Negative-mode metabolite content of red blood cells from saline-infused, non-irradiated mice

These red blood cells come from control mice that received saline infusions and no irradiation, and serve as the baseline for an iron-overload and radiation study. Negative-ion mode captures organic acids, sugar phosphates, nucleotides and free fatty acids.

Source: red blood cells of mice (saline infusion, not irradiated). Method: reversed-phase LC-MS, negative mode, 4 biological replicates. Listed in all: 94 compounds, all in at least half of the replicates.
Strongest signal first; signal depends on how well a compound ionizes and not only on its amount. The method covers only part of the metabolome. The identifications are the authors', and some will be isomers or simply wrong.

1. Lactic acid
2. Bisphosphoglyceric acid
3. Linoleic acid
4. Glucose
5. 2-Phosphoglyceric acid or 3-Phosphoglyceric acid
6. Citric acid
7. Ribose 1-phosphate
8. FA 18:1
9. Fructose 1,6-bisphosphate
10. Palmitic acid
11. Stearic acid
12. Malic acid
13. Glycerol 3-phosphate
14. Glyceraldehyde 3-phosphate or Dihydroxyacetone phosphate
15. Arachidonic acid
16. Phosphoenolpyruvic acid
17. Docosahexaenoic acid
18. Glucose 6-phosphate or Glucose 1-phosphate
19. FA 16:1
20. Pyruvic acid
21. alpha-Linolenic acid
22. AMP
23. EPA
24. Sedoheptulose 1-phosphate or Sedoheptulose 7-phosphate
25. Allantoin
26. ATP
27. ADP
28. 6-Phosphogluconic acid
29. Caproic acid
30. Fumaric acid
31. Indole-3-acetaldehyde
32. Dehydroascorbic acid
33. Succinic acid
34. Docosapentaenoic acid
35. 2-Hydroxyglutaric acid or Citramalic acid
36. UDP-glucose
37. Ribose
38. Dihomo-gamma-linolenic acid
39. Pyrophosphate
40. GDP
41. Myristic acid
42. Phosphoethanolamine
43. CMP-N-acetylneuraminic acid
44. 3-Sulfocatechol
45. N-Acetylneuraminic acid
46. Indole-3-acetic acid
47. CMP
48. 3D-(3,5/4)-Trihydroxycyclohexane-1,2-dione
49. Rhamnose
50. Mannitol or Sorbitol
51. Nonanoic acid
52. gamma-Glutamylglutamine
53. Stearidonic acid
54. Ascorbic acid
55. GMP
56. N-Succinyl-glutamate 5-semialdehyde
57. Arabitol
58. 4-Pyridoxic acid
59. Adenine
60. Erythrose 4-phosphate
61. Pyridoxal
62. Adrenic acid
63. GTP
64. Thymidine
65. Quinolinic acid
66. S1P
67. UDP-N-acetylglucosamine
68. ADP-ribose
69. Uracil
70. Phosphocreatine
71. Heptanoic acid
72. gamma-Glutamylcysteine
73. Glucosamine 1-phosphate
74. gamma-Glutamylalanine
75. 3-Phosphonooxypyruvic acid
76. Octanoic acid
77. Picolinic acid
78. Uric acid
79. Cysteic acid
80. 2-Oxoglutaric acid
81. N-Glycolylneuraminic acid
82. Oxaloacetic acid
83. Glutathione
84. Cysteinesulfinic acid
85. Lauric acid
86. FA 14:1
87. 2-Oxoglutaramic acid
88. Decanoic acid
89. UTP
90. 6-Phosphogluconolactone
91. UMP
92. ITP
93. Tetrahydrofolic acid
94. dAMP

Lactate and 2,3-bisphosphoglycerate lead the list, as expected for red cells, which lack mitochondria and rely on glycolysis; 2,3-bisphosphoglycerate regulates how readily haemoglobin releases oxygen. Other glycolytic intermediates and glucose are prominent. Free fatty acids such as linoleic acid, C18:1 and palmitic acid are also high, partly from membrane lipids and from plasma carried over in the blood.